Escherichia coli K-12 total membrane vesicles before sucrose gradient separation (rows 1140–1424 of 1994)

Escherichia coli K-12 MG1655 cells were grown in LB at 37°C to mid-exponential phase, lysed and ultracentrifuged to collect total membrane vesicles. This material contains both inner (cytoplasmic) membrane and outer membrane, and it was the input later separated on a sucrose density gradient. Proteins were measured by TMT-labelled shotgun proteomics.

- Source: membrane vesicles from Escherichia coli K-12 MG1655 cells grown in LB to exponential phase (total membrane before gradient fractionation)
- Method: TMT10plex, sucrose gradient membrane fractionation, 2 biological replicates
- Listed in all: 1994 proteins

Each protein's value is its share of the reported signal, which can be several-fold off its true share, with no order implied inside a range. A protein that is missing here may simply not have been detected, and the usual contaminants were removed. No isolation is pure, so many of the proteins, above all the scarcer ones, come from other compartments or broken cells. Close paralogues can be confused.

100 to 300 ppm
acpP: usual location: cytoplasm; actP: usual location: cell inner membrane; ade; adeP: usual location: cell inner membrane; adk: usual location: cytoplasm; alsA: usual location: cell inner membrane; amiA: usual location: periplasm; argB: usual location: cytoplasm; artM: usual location: cell inner membrane; artQ: usual location: cell inner membrane; baeR: usual location: cytoplasm; betA: usual location: cell membrane.
betT: usual location: cell inner membrane; btuF: usual location: periplasm; cdd; chaA: usual location: cell inner membrane; chbC: usual location: cell inner membrane; clsB: usual location: cell membrane; clsC; cspC: usual location: cytoplasm; cusR: usual location: cytoplasm; cysE: usual location: cytoplasm; cysK; ddlB: usual location: cytoplasm.
dinG; dnaN: usual location: cytoplasm; dusA; elyC: usual location: cell inner membrane; emrD: usual location: cell inner membrane; fabR: usual location: cytoplasm; fbaB: usual location: cytoplasm; fecD: usual location: cell inner membrane; fepC: usual location: cell inner membrane; fetA: usual location: cell inner membrane; fhuD: usual location: periplasm; fis: usual location: cytoplasm and nucleoid.
fliI: usual location: cytoplasm; frmA: usual location: cytoplasm; fumC: usual location: cytoplasm; garD; garP: usual location: cell inner membrane; glpR; glrR: usual location: cytoplasm; gltJ: usual location: cell inner membrane; gnsB; grcA; groES: usual location: cytoplasm; grpE: usual location: cytoplasm.
gsiC: usual location: cell inner membrane; gsk; gss; hemC; holA; hprR: usual location: cytoplasm; hypD; hypE; ihfB: usual location: cytoplasm; ilvB; ilvH; insL1.
iscU; kbl; kch: usual location: cell inner membrane; livG; lplT: usual location: cell inner membrane; lpxD; lrhA; lsrR: usual location: cytoplasm; lysO: usual location: cell inner membrane; manY: usual location: cell inner membrane; mdoC: usual location: cell membrane; menB.
mepS: usual location: cell outer membrane; miaA; minC; mliC: usual location: cell outer membrane; mnmA: usual location: cytoplasm; mntH: usual location: cell inner membrane; mntP: usual location: cell inner membrane; mppA: usual location: periplasm; mrr; msrC; murA: usual location: cytoplasm; nagB.
narI: usual location: cell inner membrane; narQ: usual location: cell inner membrane; nfrB: usual location: cell inner membrane; nikC: usual location: cell inner membrane; nrdD; oxyR; panB: usual location: cytoplasm; panZ; pcm: usual location: cytoplasm; pepD; pheP: usual location: cell inner membrane; phoP: usual location: cytoplasm.
pqiA: usual location: cell inner membrane; prfA: usual location: cytoplasm; prlC; prmB; proC: usual location: cytoplasm; ptrA: usual location: periplasm; purM: usual location: cytoplasm; purT; raiA; rdgC: usual location: cytoplasm and nucleoid; recF: usual location: cytoplasm; recJ.
rfbC; rffH; ribA; ribD; rlmF: usual location: cytoplasm; rlmH: usual location: cytoplasm; rlmI: usual location: cytoplasm; rlmJ; rluF; rnlA: usual location: cytoplasm; rpmD; rsd: usual location: cytoplasm.
rsmC: usual location: cytoplasm; rsxB: usual location: cell inner membrane; secB: usual location: cytoplasm; serA; shiA: usual location: cell inner membrane; slmA: usual location: cytoplasm and nucleoid; sodA; speG: usual location: cytoplasm; sufC: usual location: cytoplasm; tgt; thiL; topB.
tsgA: usual location: cell inner membrane; tyrB: usual location: cytoplasm; tyrP: usual location: cell inner membrane; ubiD: usual location: cell membrane; ubiF: usual location: cytoplasm; ubiG: usual location: cytoplasm; ubiU; uidC: usual location: cell outer membrane; uvrC: usual location: cytoplasm; wbbL; xerC: usual location: cytoplasm; yafK.
ybgC: usual location: cell inner membrane; ybhA; ybhR: usual location: cell inner membrane; ycaL: usual location: cell inner membrane; ycbJ; ycfL; yciA; yciB: usual location: cell inner membrane; ydhK: usual location: cell membrane; yebE: usual location: cell inner membrane; yeeZ; yejE: usual location: cell inner membrane.
yfdC: usual location: cell inner membrane; yffR; ygfX: usual location: cell inner membrane; yggE; yghG: usual location: cell outer membrane; yhaJ; yhbY: usual location: cytoplasm; yheT; yhiM: usual location: cell inner membrane; yhjD: usual location: cell inner membrane; yhjV: usual location: cell inner membrane; yibH: usual location: cell inner membrane.
yicC; yicN; yjaG; yjeI; yjeM: usual location: cell inner membrane; yjjI; yjjU; ykgF; ymfE: usual location: cell membrane; yncE; yniA; yoaE: usual location: cell inner membrane.
yobD: usual location: cell inner membrane; ypdB: usual location: cytoplasm; yqhC; yqjK; yraQ: usual location: cell membrane; yrfG; zapE: usual location: cytoplasm; zupT: usual location: cell inner membrane.

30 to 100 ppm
agp: usual location: periplasm; ahpF; alaC: usual location: cytoplasm; ansA: usual location: cytoplasm; araH: usual location: cell inner membrane; argP; aroF; can; ccmC: usual location: cell inner membrane; clpS; cysN; darP: usual location: cytoplasm; dgcE: usual location: cell inner membrane; dgcP; dmlR; dnaQ; drpB: usual location: cell inner membrane; dsbG: usual location: periplasm; dxr; engB; exuT: usual location: cell inner membrane.
fdhE: usual location: cytoplasm; fliC: usual location: secreted and bacterial flagellum; folE; folP; ftsB: usual location: cell inner membrane; fumA; galE; galK: usual location: cytoplasm; glpG: usual location: cell inner membrane; gltA; gltD; gltX: usual location: cytoplasm; gmhA: usual location: cytoplasm; gutM; hisI: usual location: cytoplasm; iscR; ldhA; livF; lldP: usual location: cell inner membrane; lplA: usual location: cytoplasm; luxS.
malG: usual location: cell inner membrane; modB: usual location: cell inner membrane; moeB; mpl: usual location: secreted; mug: usual location: cytoplasm; napH: usual location: cell inner membrane; nikA: usual location: periplasm; norR; nupG: usual location: cell inner membrane; pbpC: usual location: cell inner membrane; ptsH: usual location: cytoplasm; pyrH: usual location: cytoplasm; radD; rbsB: usual location: periplasm; recD; rhmD; rnhB: usual location: cytoplasm; rsmI: usual location: cytoplasm; rsuA; ruvC: usual location: cytoplasm; ssb.
sspA; sstT: usual location: cell inner membrane; tar: usual location: cell inner membrane; tpx: usual location: periplasm and cytoplasm; trmD: usual location: cytoplasm; ubiJ: usual location: cytoplasm; ubiT; uspD: usual location: cytoplasm; wbbH: usual location: cell inner membrane; wecC; yajQ; ybbJ: usual location: cell inner membrane; ybcJ; ybhS: usual location: cell inner membrane; ybjJ: usual location: cell inner membrane; ycdY; yciH; ydcD; ydcT; ydhQ; yehR: usual location: cell membrane.
yfcA: usual location: cell inner membrane; yfcJ: usual location: cell inner membrane; ygdQ: usual location: cell inner membrane; ygfZ: usual location: cytoplasm; yggT: usual location: cell membrane; yjaH; ykgE; ynaE; ynbB: usual location: cell membrane; ynfF: usual location: cell membrane; yqgE; yraR; zraR: usual location: cytoplasm.